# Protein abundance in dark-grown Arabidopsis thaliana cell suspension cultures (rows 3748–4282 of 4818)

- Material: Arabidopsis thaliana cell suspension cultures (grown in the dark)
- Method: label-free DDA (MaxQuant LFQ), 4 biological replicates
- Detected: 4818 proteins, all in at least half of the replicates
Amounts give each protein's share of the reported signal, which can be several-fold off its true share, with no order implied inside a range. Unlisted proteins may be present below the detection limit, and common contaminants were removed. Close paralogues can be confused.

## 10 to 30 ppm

| id | description |
| --- | --- |
| 4CLL2 | 4-coumarate--CoA ligase-like 2 |
| ABCG7 | ABC transporter G family member 7 |
| ACL5 | Thermospermine synthase ACAULIS5 |
| AGO2 | Protein argonaute 2 |
| AL4 | PHD finger protein ALFIN-LIKE 4 |
| ALPHA-ADR | AP-2 complex subunit alpha-1 |
| APG3 | Peptide chain release factor APG3, chloroplastic |
| ARP3 | Actin-related protein 3 |
| ASF1B | Histone chaperone ASF1B |
| AT1G04590 | PPR containing-like protein |
| AT1G22510 | E3 ubiquitin-protein ligase RNF170-like protein (DUF 1232) |
| AT1G24267 | bZIP transcription factor%2C putative (DUF1664) |
| At1g27900 | Probable pre-mRNA-splicing factor ATP-dependent RNA helicase DEAH4 |
| At1g56290 | CwfJ-like family protein |
| AT1G62850 | Class I peptide chain release factor |
| At1g64330 | myosin heavy chain-like protein |
| At1g64600 | copper ion binding / methyltransferase |
| At1g72090 | Methylthiotransferase |
| AT1G80720 | Mitochondrial glycoprotein family protein |
| AT2G01220 | Nucleotidylyl transferase superfamily protein |
| At2g12400 | plasma membrane fusion protein |
| AT2G24290 | ubiquitin-associated protein (DUF1068) |
| At2g34357 | ARM repeat superfamily protein |
| AT2G36290 | alpha/beta-Hydrolases superfamily protein |
| AT2G37160 | Transducin/WD40 repeat-like superfamily protein |
| At3g03570 | signal transducer%2C putative (DUF3550/UPF0682) |
| At3g04780 | PITH domain-containing protein At3g04780 |
| At3g04930/At5g28040 | Probable transcription factor At3g04930 |
| At3g05070 | Cwf18 pre-mRNA splicing factor |
| AT3G05090.3 | Transducin/WD40 repeat-like superfamily protein |
| At3g19340 | aminopeptidase (DUF3754) |
| At3g21540 | transducin family protein / WD-40 repeat family protein |
| AT3G23900 | RNA recognition motif (RRM)-containing protein |
| At3g47610 | transcription regulator/ zinc ion binding protein |
| AT3G57340 | DnaJ heat shock amino-terminal domain protein (DUF1977) |
| AT4G00800.1 | transducin family protein / WD-40 repeat family protein |
| At4g03120 | U1 small nuclear ribonucleoprotein C |
| At4g12390 | pectin methylesterase inhibitor 1 |
| At4g15520 | tRNA/rRNA methyltransferase (SpoU) family protein |
| At4g27120 | DDRGK domain-containing protein 1 |
| At4g29360 | Glucan endo-1,3-beta-glucosidase 12 |
| At4g29680 | Alkaline-phosphatase-like family protein |
| AT4G30330 | Small nuclear ribonucleoprotein family protein |
| At4g34215 | Probable carbohydrate esterase At4g34215 |
| At4g34412 | EKC/KEOPS complex subunit tprkb-like protein |
| At4g36440 | G-protein coupled receptor |
| At4g38150 | Pentatricopeptide repeat-containing protein At4g38150 |
| AT4G39860 | hematological/neurological-like protein |
| At5g08320 | E2F-associated phosphoprotein |
| AT5G09770 | Ribosomal protein L17 family protein |
| At5g22100 | Probable RNA 3'-terminal phosphate cyclase-like protein |
| AT5G22840 | Protein kinase superfamily protein |
| AT5G24970 | Protein kinase superfamily protein |
| AT5G26110 | Protein kinase superfamily protein |
| AT5G52210.2 | GTP-binding protein 1 |
| AT5G55180 | O-Glycosyl hydrolases family 17 protein |
| AT5G58370 | P-loop containing nucleoside triphosphate hydrolases superfamily protein |
| AT5G64910.5 | Serine/Threonine-kinase |
| ATXR2 | Histone-lysine N-methyltransferase ATXR2 |
| BCDH BETA1 | 2-oxoisovalerate dehydrogenase subunit beta 1, mitochondrial |
| CEL5 | Endoglucanase 3 |
| CESA3 | Cellulose synthase A catalytic subunit 3 [UDP-forming] |
| CHR24 | Protein CHROMATIN REMODELING 24 |
| CLPS3 | Protein CLP1 homolog |
| CYP95 | Peptidyl-prolyl cis-trans isomerase CYP95 |
| D2HGDH | D-2-hydroxyglutarate dehydrogenase, mitochondrial |
| DEGP2 | Protease Do-like 2, chloroplastic |
| DIR20 | Dirigent protein 20 |
| DUF7 | DUF724 domain-containing protein 7 |
| FPG1 | Formamidopyrimidine-DNA glycosylase |
| GASA1 | Gibberellin-regulated protein 1 |
| GAUT4 | Probable galacturonosyltransferase 4 |
| GPAT9 | Glycerol-3-phosphate acyltransferase 9 |
| GSL-OH | Probable 2-oxoacid dependent dioxygenase |
| HDA15 | Histone deacetylase 15 |
| HERK1 | Receptor-like protein kinase HERK 1 |
| HISN1B | ATP phosphoribosyltransferase 2, chloroplastic |
| IAR1 | IAA-alanine resistance protein 1 |
| IQD2 | Protein IQ-DOMAIN 2 |
| ISPE | 4-diphosphocytidyl-2-C-methyl-D-erythritol kinase, chloroplastic |
| KOR | Endoglucanase 25 |
| LARP6B | La-related protein 6B |
| LESV | Protein LIKE EARLY STARVATION, chloroplastic |
| LSM6B/LSM6A | Sm-like protein LSM36B |
| MIC10 | MICOS complex subunit MIC10 |
| MLO8 | MLO-like protein 8 |
| NIFU4 | NifU-like protein 4, mitochondrial |
| NOC4 | Protein NUCLEOLAR COMPLEX ASSOCIATED 4 |
| NRPD4 | DNA-directed RNA polymerases IV and V subunit 4 |
| NUG2 | Nuclear/nucleolar GTPase 2 |
| NUP58 | Nuclear pore complex protein NUP58 |
| NUP85 | Nuclear pore complex protein NUP85 |
| PAP8 | Probable plastid-lipid-associated protein 8, chloroplastic |
| PDS | 15-cis-phytoene desaturase, chloroplastic/chromoplastic |
| PER30 | Peroxidase 30 |
| PGRL1B | PGR5-like protein 1B, chloroplastic |
| PME1 | Pectinesterase 1 |
| PNP1 | Polyribonucleotide nucleotidyltransferase 1, chloroplastic |
| POLA | DNA polymerase alpha catalytic subunit |
| POLD1 | DNA polymerase delta catalytic subunit |
| POSF21 | Probable transcription factor PosF21 |
| PP7 | Serine/threonine-protein phosphatase 7 |
| RGLG4 | E3 ubiquitin-protein ligase RGLG4 |
| RH32 | DEAD-box ATP-dependent RNA helicase 32 |
| RPI1 | Probable ribose-5-phosphate isomerase 1 |
| RPL24C | Probable ribosome biogenesis protein RLP24 |
| RPL29 | Large ribosomal subunit protein uL29c |
| RPL31 | Large ribosomal subunit protein bL31c |
| RPS2 | Small ribosomal subunit protein uS2m |
| RPS9 | Small ribosomal subunit protein uS9c |
| RRP45B | Exosome complex component RRP45B |
| RTNLB6 | Reticulon-like protein B6 |
| RZ1B | Glycine-rich RNA-binding protein RZ1B |
| SBT1.4 | Subtilisin-like protease SBT1.4 |
| SCYL2B | SCY1-like protein 2 B |
| SMD1B | Small nuclear ribonucleoprotein SmD1b |
| THE1 | Receptor-like protein kinase THESEUS 1 |
| TIM17-3 | Mitochondrial import inner membrane translocase subunit TIM17-3 |
| TOL5 | TOM1-like protein 5 |
| TOP1A | DNA topoisomerase 1 alpha |
| TRX5 | Thioredoxin H5 |
| UEV1A | Ubiquitin-conjugating enzyme E2 variant 1A |
| UMK2 | Probable UMP-CMP kinase 2 |
| VIP5 | Protein RTF1 homolog |
| VPS60-2 | Vacuolar protein sorting-associated protein 60.2 |
| WDR26 | WD repeat-containing protein 26 homolog |
| XYL1 | Alpha-xylosidase 1 |

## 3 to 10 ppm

| gene or accession | name |
| --- | --- |
| AAAS | Aladin |
| AAO2 | Indole-3-acetaldehyde oxidase |
| AAPT1 | Choline/ethanolaminephosphotransferase 1 |
| ABCD1 | ABC transporter D family member 1 |
| ABCI17 | ABC transporter I family member 17 |
| ACH2 | Acyl-CoA hydrolase 2 |
| ACO4 | 1-aminocyclopropane-1-carboxylate oxidase 4 |
| ADT1 | Arogenate dehydratase/prephenate dehydratase 1, chloroplastic |
| AGD6 | Probable ADP-ribosylation factor GTPase-activating protein AGD6 |
| AGO1 | Protein argonaute 1 |
| AGT1 | Serine--glyoxylate aminotransferase |
| AHL4/AHL3 | AT-hook motif nuclear-localized protein 4 |
| AL3 | PHD finger protein ALFIN-LIKE 3 |
| AL6 | PHD finger protein ALFIN-LIKE 6 |
| AP17 | AP-2 complex subunit sigma |
| AP3BA | AP3-complex subunit beta-A |
| APC8 | Anaphase-promoting complex subunit 8 |
| APUM23 | Pumilio homolog 23 |
| APUM5 | Pumilio homolog 5 |
| ARC5 | Dynamin-like protein ARC5 |
| ARP9 | Actin-related protein 9 |
| ASPG1 | Protein ASPARTIC PROTEASE IN GUARD CELL 1 |
| At1g03900 | Uncharacterized protein At1g03900 |
| AT1G04130.1 | Tetratricopeptide repeat (TPR)-like superfamily protein |
| AT1G04290 | Thioesterase superfamily protein |
| AT1G05087 | dentin sialophosphoprotein |
| At1g06510 | forkhead-associated domain protein |
| AT1G06720 | P-loop containing nucleoside triphosphate hydrolases superfamily protein |
| AT1G07705.1 | NOT2 / NOT3 / NOT5 family |
| At1g08050 | Zinc finger (C3HC4-type RING finger) family protein |
| AT1G09850.1 | xylem bark cysteine peptidase 3 |
| At1g12160 | Flavin-containing monooxygenase FMO GS-OX-like 1 |
| At1g12830 | nucleolin |
| At1g13930 | Nodulin-related protein 2 |
| At1g14310 | Haloacid dehalogenase-like hydrolase (HAD) superfamily protein |
| AT1G15860 | defective in cullin neddylation protein (DUF298) |
| At1g18850 | Uncharacterized protein |
| At1g20370 | Pseudouridine synthase family protein |
| At1g20760 | Calcium-binding EF hand family protein |
| AT1G22200 | Endoplasmic reticulum vesicle transporter protein |
| At1g27150 | Tetratricopeptide repeat (TPR)-like superfamily protein |
| At1g27190 | Probable inactive receptor kinase At1g27190 |
| At1g27300 | transmembrane protein |
| At1g29350 | RNA polymerase II degradation factor-like protein (DUF1296) |
| At1g31130 | polyadenylate-binding protein 1-B-binding protein |
| AT1G34770.3 | melanoma-associated antigen G1-like protein |
| AT1G35420 | alpha/beta-Hydrolases superfamily protein |
| AT1G50140 | P-loop containing nucleoside triphosphate hydrolases superfamily protein |
| At1g50575 | Putative lysine decarboxylase family protein |
| At1g50620 | RING/FYVE/PHD zinc finger superfamily protein |
| AT1G53165.1 | Protein kinase superfamily protein |
| At1g62010 | Mitochondrial transcription termination factor family protein |
| At1g64850 | Calcium-binding EF hand family protein |
| At1g67320 | Probable DNA primase large subunit |
| At1g67325 | RanBP2-type zinc finger protein At1g67325 |
| At1g68220 | aerobic coproporphyrinogen-III oxidase (DUF1218) |
| AT1G69210 | (thale cress) hypothetical protein |
| AT1G70480.1 | OBP32pep%2C putative (DUF220) |
| At1g71350 | eukaryotic translation initiation factor SUI1 family protein |
| At1g71500 | Rieske (2Fe-2S) domain-containing protein |
| At1g71850 | Ubiquitin carboxyl-terminal hydrolase family protein |
| At1g73200 | testis-expressed sequence 2-like protein (DUF2404) |
| AT1G75210 | HAD-superfamily hydrolase%2C subfamily IG%2C 5-nucleotidase |
| AT1G78040 | Pollen Ole e 1 allergen and extensin family protein |
| At1g78140 | Uncharacterized methyltransferase At1g78140, chloroplastic |
| AT2G01460 | P-loop containing nucleoside triphosphate hydrolases superfamily protein |
| AT2G02730 | GRIP/coiled-coil protein%2C putative (DUF1664) |
| AT2G15270 | PRKR-interacting protein |
| At2g19385 | zinc ion binding protein |
| At2g20920 | chaperone (DUF3353) |
| At2g25330 | TRAF-like family protein |
| AT2G25670 | (thale cress) hypothetical protein |
| At2g28600 | P-loop containing nucleoside triphosphate hydrolases superfamily protein |
| AT2G35736 | Uncharacterized protein |
| AT2G35820 | ureidoglycolate hydrolase |
| At2g36835 | (thale cress) hypothetical protein |
| AT2G37020 | Translin family protein |
| AT2G42230 | C-CAP/cofactor C-like domain-containing protein |
| At2g44510 | Protein BCCIP homolog |
| At2g44870 | replicase polyprotein 1ab protein |
| AT2G44970 | alpha/beta-Hydrolases superfamily protein |
| AT2G45260 | myosin-4 protein (DUF641) |
| At2g47250 | Probable pre-mRNA-splicing factor ATP-dependent RNA helicase DEAH3 |
| AT3G01850 | Aldolase-type TIM barrel family protein |
| At3g03560 | Uncharacterized protein |
| At3g05230 | Signal peptidase complex subunit 3A |
| AT3G07060.1 | NHL domain-containing protein |
| AT3G07170 | Sterile alpha motif (SAM) domain-containing protein |
| At3g07320 | O-Glycosyl hydrolases family 17 protein |
| At3g08930 | LIMR family protein At3g08930 |
| AT3G08960 | ARM repeat superfamily protein |
| AT3G08980 | Peptidase S24/S26A/S26B/S26C family protein |
| AT3G11950.5 | TRAF-like superfamily protein |
| At3g12010 | C18orf8 |
| At3g13940 | DNA binding / DNA-directed RNA polymerase |
| At3g14920 | Peptide-N4-(N-acetyl-beta-glucosaminyl)asparagine amidase A protein |
| AT3G15410 | Leucine-rich repeat (LRR) family protein |
| AT3G16230 | Putative eukaryotic LigT |
| At3g18230 | Octicosapeptide/Phox/Bem1p family protein |
| AT3G22220 | hAT transposon superfamily |
| AT3G24255 | reverse transcriptase-like protein |
| At3g24315 | Sec20 family protein |
| AT3G26780.1 | Phosphoglycerate mutase family protein |
| At3g27220 | Kelch repeat-containing protein At3g27220 |
| AT3G27340 | Myb domain protein |
| AT3G27930 | beta-galactosidase |
| AT3G28670 | oxidoreductase%2C zinc-binding dehydrogenase family protein |
| AT3G33530 | Transducin family protein / WD-40 repeat family protein |
| AT3G45620 | Transducin/WD40 repeat-like superfamily protein |
| AT3G45630 | RNA binding (RRM/RBD/RNP motifs) family protein |
| AT3G49490.1 | hypothetical protein |
| At3g49601 | pre-mRNA-splicing factor |
| At3g51890 | Clathrin light chain 3 |
| At3g51950 | Zinc finger CCCH domain-containing protein 46 |
| At3g51980 | ARM repeat superfamily protein |
| At3g53390 | Transducin/WD40 repeat-like superfamily protein |
| AT3G56990.2 | embryo sac development arrest 7 |
| AT3G58110.2 | hypothetical protein |
| AT3G59390 | glycosyltransferase family protein |
| At3g60510 | 3-hydroxyisobutyryl-CoA hydrolase-like protein 1, mitochondrial |
| At3g61260 | Uncharacterized protein At3g61260 |
| AT3G61870 | plant/protein |
| AT3G63090.1 | Ubiquitin carboxyl-terminal hydrolase family protein |
| AT4G01870 | tolB protein-like protein |
| At4g02400 | U3 ribonucleoprotein (Utp) family protein |
| AT4G08580 | microfibrillar-associated protein-like protein |
| At4g10620 | P-loop containing nucleoside triphosphate hydrolases superfamily protein |
| At4g14360 | Probable methyltransferase PMT3 |
| AT4G16380 | Heavy metal transport/detoxification superfamily protein |
| At4g17085 | Putative membrane lipoprotein |
| At4g17650 | Polyketide cyclase / dehydrase and lipid transport protein |
| AT4G21570 | organic solute transporter ostalpha protein (DUF300) |
| At4g23540 | ARM repeat superfamily protein |
| At4g24730 | Manganese-dependent ADP-ribose/CDP-alcohol diphosphatase |
| AT4G26310 | elongation factor P (EF-P) family protein |
| AT4G28070 | AFG1-like ATPase family protein |
| At4g28450 | WD repeat and SOF domain-containing protein 1 |
| AT4G28480 | DNAJ heat shock family protein |
| At4g30490 | AFG1-like ATPase family protein |
| AT4G30600 | signal recognition particle receptor alpha subunit family protein |
| At4g31360 | selenium binding protein |
| At4g32130 | ER membrane protein complex subunit 7 homolog |
| AT4G35360 | pantothenate kinase |
| AT4G35785 | RNA-binding (RRM/RBD/RNP motifs) family protein |
| AT4G36210 | transmembrane/coiled-coil protein (DUF726) |
| AT4G36420.1 | Ribosomal protein L12 family protein |
| AT4G37090 | UDP-N-acetylmuramoyl-L-alanyl-D-glutamate-2%2C 6-diaminopimelate ligase |
| AT4G38040 | Exostosin family protein |
| AT4G39820 | Tetratricopeptide repeat (TPR)-like superfamily protein |
| At5g01350 | UvrABC system C protein |
| At5g02160 | transmembrane protein |
| At5g03430 | phosphoadenosine phosphosulfate (PAPS) reductase family protein |
| AT5G03880.1 | Thioredoxin family protein |
| AT5G07590 | Transducin/WD40 repeat-like superfamily protein |
| At5g08270 | C5orf35 |
| AT5G08440 | transmembrane protein |
| At5g08650 | Translation factor GUF1 homolog, chloroplastic |
| At5g09880 | Splicing factor%2C CC1-like protein |
| At5g10290 | Probable LRR receptor-like serine/threonine-protein kinase At5g10290 |
| At5g10460 | Haloacid dehalogenase-like hydrolase (HAD) superfamily protein |
| AT5G11600 | Uncharacterized protein At5g11600 |
| At5g11730 | Core-2/I-branching beta-1%2C6-N-acetylglucosaminyltransferase family protein |
| AT5G11860.5 | SCP1-like small phosphatase 5 |
| AT5G11910 | alpha/beta-Hydrolases superfamily protein |
| At5g12190 | Splicing factor 3B subunit 6-like protein |
| AT5G12430.1 | Heat shock protein DnaJ with tetratricopeptide repeat-containing protein |
| At5g14540 | basic salivary proline-rich-like protein (DUF1421) |
| At5g16890 | Exostosin family protein |
| AT5G17060 | ADP-ribosylation factor B1B |
| At5g17610 | Uncharacterized protein At5g17610 |
| At5g22620 | Probable 2-carboxy-D-arabinitol-1-phosphatase |
| At5g25590 | DNA ligase (DUF630 and DUF632) |
| AT5G37190 | COP1-interacting protein 4 |
| AT5G37340 | ZPR1 zinc-finger domain protein |
| AT5G37980 | Zinc-binding dehydrogenase family protein |
| At5g41940 | Ypt/Rab-GAP domain of gyp1p superfamily protein |
| AT5G44250.2 | peptidase%2C S9A/B/C family%2C catalytic domain protein (Protein of unknown function DUF829%2C transmembrane 53) |
| At5g44710 | 37S ribosomal protein S27 |
| AT5G48370 | Thioesterase/thiol ester dehydrase-isomerase superfamily protein |
| AT5G48450.2 | SKU5 similar 3 |
| AT5G50340.2 | DNA repair protein RadA-like protein |
| At5g50380 | exocyst subunit exo70 family protein F1 |
| AT5G51410.5 | LUC7 N terminus domain-containing protein |
| At5g52420 | transmembrane protein |
| At5g53230 | KIB1-4 beta-propeller domain-containing protein |
| At5g53330 | Ubiquitin-associated/translation elongation factor EF1B protein |
| AT5G53420 | CCT motif family protein |
| AT5G53540 | P-loop containing nucleoside triphosphate hydrolases superfamily protein |
| At5g58410 | E3 ubiquitin-protein ligase listerin |
| At5g62290 | Chloride conductance regulatory protein ICln |
| At5g63010 | Transducin/WD40 repeat-like superfamily protein |
| At5g63280 | C2H2-like zinc finger protein |
| At5g64090 | hyccin |
| AT5G64180 | tropomyosin |
| At5g67130 | PI-PLC X domain-containing protein At5g67130 |
| ATG8D/ATG8C | Autophagy-related protein 8d |
| ATHX | Thioredoxin X, chloroplastic |
| ATJ15 | Chaperone protein dnaJ 15 |
| AUG6 | AUGMIN subunit 6 |
| B3GALT7 | Beta-1,3-galactosyltransferase 7 |
| BGLU42 | Beta-glucosidase 42 |
| BHLH128 | Transcription factor bHLH128 |
| BHLH129 | Transcription factor bHLH129 |
| BLI | Protein BLISTER |
| BRL1 | Serine/threonine-protein kinase BRI1-like 1 |
| BSD2 | Protein BUNDLE SHEATH DEFECTIVE 2, chloroplastic |
| BT1 | Adenine nucleotide transporter BT1, chloroplastic/mitochondrial |
| CAMTA4 | Calmodulin-binding transcription activator 4 |
| CBL2 | Calcineurin B-like protein 2 |
| CDKC-2 | Cyclin-dependent kinase C-2 |
| CHL | Chloroplastic lipocalin |
| CLC-C | Chloride channel protein CLC-c |
| COBL8 | COBRA-like protein 8 |
| COIL | Coilin |
| CPL1 | RNA polymerase II C-terminal domain phosphatase-like 1 |
| CpNIFS3 | Probable L-cysteine desulfhydrase, chloroplastic |
| CPSF30 | 30-kDa cleavage and polyadenylation specificity factor 30 |
| CRK4 | CDPK-related kinase 4 |
| CRWN2 | Protein CROWDED NUCLEI 2 |
| CRY1 | Cryptochrome-1 |
| CRY2 | Cryptochrome-2 |
| CSLC4 | Xyloglucan glycosyltransferase 4 |
| CSLD3 | Cellulose synthase-like protein D3 |
| CSY5 | Citrate synthase 5, mitochondrial |
| CUL4 | Cullin-4 |
| CYP97B3 | Cytochrome P450 97B3, chloroplastic |
| DBR1 | Lariat debranching enzyme |
| DEGP1 | Protease Do-like 1, chloroplastic |
| DHS | Deoxyhypusine synthase |
| DLD | D-lactate dehydrogenase [cytochrome], mitochondrial |
| DMS3 | Protein DEFECTIVE IN MERISTEM SILENCING 3 |
| DPL1 | Sphingosine-1-phosphate lyase |
| DRP2A | Dynamin-2A |
| EBM | Mannosylglycoprotein endo-beta-mannosidase |
| EBS/At4g04260 | Chromatin remodeling protein EBS |
| ECA2 | Calcium-transporting ATPase 2, endoplasmic reticulum-type |
| EDS1 | Protein EDS1 |
| ELM1 | Mitochondrial fission protein ELM1 |
| ELP4 | Elongator complex protein 4 |
| ELP5 | Elongator complex protein 5 |
| EMB2768 | Tyrosine--tRNA ligase, chloroplastic/mitochondrial |
| EML | Embryogenesis-like protein |
| ENGASE1 | Cytosolic endo-beta-N-acetylglucosaminidase 1 |
| ENODL14 | Early nodulin-like protein 14 |
| ENP1 | Bystin |
| ERDJ2B | DnaJ protein ERDJ2B |
| ERF114 | Ethylene-responsive transcription factor ERF114 |
| ETG1 | Mini-chromosome maintenance complex-binding protein |
| ETL1 | Protein CHROMATIN REMODELING 19 |
| FLN2 | Fructokinase-like 2, chloroplastic |
| FLXL3 | Protein FLX-like 3 |
| FTRA1 | Ferredoxin-thioredoxin reductase subunit A1, chloroplastic |
| GAD2 | Glutamate decarboxylase 2 |
| GAE1 | UDP-glucuronate 4-epimerase 1 |
| GAUT8 | Galacturonosyltransferase 8 |
| GB1 | Guanine nucleotide-binding protein subunit beta |
| GBF1 | G-box-binding factor 1 |
| GDPD5 | Glycerophosphodiester phosphodiesterase GDPD5 |
| GGP3 | Gamma-glutamyl peptidase 3 |
| GIP1L | GBF-interacting protein 1-like |
| GPA1 | Guanine nucleotide-binding protein alpha-1 subunit |
| GPP1 | (DL)-glycerol-3-phosphatase 1, mitochondrial |
| GRIK1 | Serine/threonine-protein kinase GRIK1 |
| HAG1 | Histone acetyltransferase GCN5 |
| HEME2 | Uroporphyrinogen decarboxylase 2, chloroplastic |
| HIPL1 | HIPL1 protein |
| HO1 | Heme oxygenase 1, chloroplastic |
| HSP70-8 | Heat shock 70 kDa protein 8 |
| KAPP | Protein phosphatase 2C 70 |
| KCS9 | 3-ketoacyl-CoA synthase 9 |
| KIN12C/KIN12E/KIN12D | Kinesin-like protein KIN-12C |
| KIN13A | Kinesin-like protein KIN-13A |
| LARP1B | La-related protein 1B |
| LBD4 | LOB domain-containing protein 4 |
| LCB1 | Long chain base biosynthesis protein 1 |
| LDL1 | Lysine-specific histone demethylase 1 homolog 1 |
| LPA3 | Protein LPA3 |
| LPAT1 | 1-acyl-sn-glycerol-3-phosphate acyltransferase LPAT1, chloroplastic |
| LSM3A/LSM3B | Sm-like protein LSM3A |
| LUG | Transcriptional corepressor LEUNIG |
| LUH | Transcriptional corepressor LEUNIG_HOMOLOG |
| LUT2 | Lycopene epsilon cyclase, chloroplastic |
| MAP70.3 | Microtubule-associated protein 70-3 |
| MAPR4 | Membrane-associated progesterone-binding protein 4 |
| MBD11 | Methyl-CpG-binding domain-containing protein 11 |
| MED21 | Mediator of RNA polymerase II transcription subunit 21 |
| MED8 | Mediator of RNA polymerase II transcription subunit 8 |
| MINE1 | Cell division topological specificity factor homolog, chloroplastic |
| MKK6 | Mitogen-activated protein kinase kinase 6 |
| MNM1 | Protein METABOLIC NETWORK MODULATOR 1 |
| MNS2 | Mannosyl-oligosaccharide 1,2-alpha-mannosidase MNS2 |
| MORF9 | Multiple organellar RNA editing factor 9, chloroplastic |
| MOS2 | Protein MOS2 |
| MPK3 | Mitogen-activated protein kinase 3 |
| MS3 | 5-methyltetrahydropteroyltriglutamate--homocysteine methyltransferase 3, chloroplastic |
| MSL10 | Mechanosensitive ion channel protein 10 |
| MSL6 | Mechanosensitive ion channel protein 6 |
| MTA | N(6)-adenosine-methyltransferase MT-A70-like |
| NAP1 | Protein NAP1 |
| NDX | Nodulin homeobox |
| NF-YB11 | DNA polymerase II subunit B4 |
| NFS2 | Cysteine desulfurase 1, chloroplastic |
| NIH | DExH-box ATP-dependent RNA helicase DExH2 |
| NIT4 | Bifunctional nitrilase/nitrile hydratase NIT4 |
| NOL | Chlorophyll(ide) b reductase NOL, chloroplastic |
| NPY5 | Phototropic-responsive NPH3 family protein NPY5 |
| NRPB7 | DNA-directed RNA polymerase II subunit 7 |
| NUP88 | Nuclear pore complex protein NUP88 |
| NUP96 | Nuclear pore complex protein NUP96 |
| OEP80 | Outer envelope protein 80, chloroplastic |
| OPR1 | 12-oxophytodienoate reductase 1 |
| OSCA1.8 | Hyperosmolality-gated Ca2+ permeable channel 1.8 |
| OTU1 | OVARIAN TUMOR DOMAIN-containing deubiquitinating enzyme 1 |
| PAE5 | Pectin acetylesterase 5 |
| PAGR | Protein PECTIC ARABINOGALACTAN SYNTHESIS-RELATED |
| PAT24 | Protein S-acyltransferase 24 |
| PBS1 | Serine/threonine-protein kinase PBS1 |
| PDIL5-3 | Protein disulfide-isomerase 5-3 |
| PEP | RNA-binding KH domain-containing protein PEPPER |
| PES1 | Phytyl ester synthase 1, chloroplastic |
| PLDBETA1 | Phospholipase D beta 1 |
| PLP3A | Thioredoxin domain-containing protein PLP3A |
| PMIR1 | Protein PLASTID MOVEMENT IMPAIRED 1-RELATED 1 |
| PNC1 | Peroxisomal adenine nucleotide carrier 1 |
| POLIA | DNA polymerase I A, chloroplastic/mitochondrial |
| POT7 | Potassium transporter 7 |
| POX1 | Proline dehydrogenase 1, mitochondrial |
| PP2A1 | Serine/threonine-protein phosphatase PP2A-1 catalytic subunit |
| PP2A5 | Serine/threonine-protein phosphatase PP2A-5 catalytic subunit |
| PPC4-2 | Probable protein phosphatase 2C 21 |
| PRMT16 | Protein arginine N-methyltransferase 1.6 |
| PSBQ2 | Oxygen-evolving enhancer protein 3-2, chloroplastic |
| PSBS | Photosystem II 22 kDa protein, chloroplastic |
| PSD | Exportin-T |
| PTAC5 | Protein disulfide isomerase pTAC5, chloroplastic |
| PTC52 | Protochlorophyllide-dependent translocon component 52, chloroplastic |
| PTEN2B | Phosphatidylinositol 3,4,5-trisphosphate 3-phosphatase and protein-tyrosine-phosphatase PTEN2B |
| PTI12 | PTI1-like tyrosine-protein kinase 2 |
| PUB13 | U-box domain-containing protein 13 |
| PUMP5 | Mitochondrial uncoupling protein 5 |
| PUX11 | Plant UBX domain-containing protein 11 |
| PVA42/PVA43 | Vesicle-associated protein 4-2 |
| QQT2 | GPN-loop GTPase QQT2 |
| RAPTOR1 | Regulatory-associated protein of TOR 1 |
| RBL | Protein REBELOTE |
| RD19A | Cysteine protease RD19A |
| RGLG2 | E3 ubiquitin-protein ligase RGLG2 |
| RH17 | DEAD-box ATP-dependent RNA helicase 17 |
| RH27 | DEAD-box ATP-dependent RNA helicase 27 |
| RH57 | DEAD-box ATP-dependent RNA helicase 57 |
| RMD5 | Protein RMD5 homolog |
| rpl22 | Large ribosomal subunit protein uL22c |
| rps11 | Small ribosomal subunit protein uS11c |
| rps14 | Small ribosomal subunit protein uS14c |
| RPS20 | Small ribosomal subunit protein bS20c |
| RPS2D | Small ribosomal subunit protein uS5w |
| RPS4D | Small ribosomal subunit protein eS4x |
| RUS6 | Protein root UVB sensitive 6 |
| SAD2 | Importin beta-like SAD2 |
| SAHH2 | Adenosylhomocysteinase 2 |
| SAMC1 | S-adenosylmethionine carrier 1, chloroplastic/mitochondrial |
| SAT2 | Serine acetyltransferase 2 |
| SBT2.5/SBT2.6 | Subtilisin-like protease SBT2.5 |
| SCPL48 | Serine carboxypeptidase-like 48 |
| SCYL2A | SCY1-like protein 2 A |
| SDHAF2 | Succinate dehydrogenase assembly factor 2, mitochondrial |
| SEC5B | Exocyst complex component SEC5B |
| SEU | Transcriptional corepressor SEUSS |
| SKI3 | Tetratricopeptide repeat protein SKI3 |
| SKS1 | Monocopper oxidase-like protein SKS1 |
| SMU1 | Suppressor of mec-8 and unc-52 protein homolog 1 |
| SRF1 | Protein STRUBBELIG-RECEPTOR FAMILY 1 |
| SS2 | Starch synthase 2, chloroplastic/amyloplastic |
| STP1 | Sugar transport protein 1 |
| SUVR2 | Probable inactive histone-lysine N-methyltransferase SUVR2 |
| SYN4 | Sister chromatid cohesion 1 protein 4 |
| SYT4 | Synaptotagmin-4 |
| TDX | TPR repeat-containing thioredoxin TDX |
| TGD2 | Protein TRIGALACTOSYLDIACYLGLYCEROL 2, chloroplastic |
| TH2 | Bifunctional TH2 protein, mitochondrial |
| THIM | Hydroxyethylthiazole kinase |
| TIC | Protein TIME FOR COFFEE |
| TIC214 | Protein TIC 214 |
| TIC62 | Protein TIC 62, chloroplastic |
| TIM22-2 | Chloroplastic import inner membrane translocase subunit TIM22-2 |
| TMN6 | Transmembrane 9 superfamily member 6 |
| TON2 | Probable serine/threonine-protein phosphatase 2A regulatory subunit B'' subunit TON2 |
| TOP2 | DNA topoisomerase 2 |
| TPR1 | Topless-related protein 1 |
| TSO2 | Ribonucleoside-diphosphate reductase small chain C |
| TTG1 | Protein TRANSPARENT TESTA GLABRA 1 |
| TTM1 | Inorganic pyrophosphatase TTM1 |
| TUN | UDP-glycosyltransferase TURAN |
| UAH | Ureidoglycolate hydrolase |
| UBA2A | UBP1-associated protein 2A |
| UGE4 | UDP-glucose 4-epimerase 4 |
| UGT78D2 | Flavonol 3-O-glucosyltransferase |
| VAMP724 | Vesicle-associated membrane protein 724 |
| VAMP727 | Vesicle-associated membrane protein 727 |
| VPS24-1 | Vacuolar protein sorting-associated protein 24 homolog 1 |
| VPS33 | Vacuolar protein-sorting-associated protein 33 homolog |
| VPS37-1 | Vacuolar protein-sorting-associated protein 37 homolog 1 |
| WHY1 | Single-stranded DNA-binding protein WHY1, chloroplastic |
| WLIN2A | LIM domain-containing protein WLIM2a |
| WNK11 | Probable serine/threonine-protein kinase WNK11 |
| YLS8 | Thioredoxin-like protein YLS8 |
| ZEP | Zeaxanthin epoxidase, chloroplastic |
| ZW10 | Centromere/kinetochore protein zw10 homolog |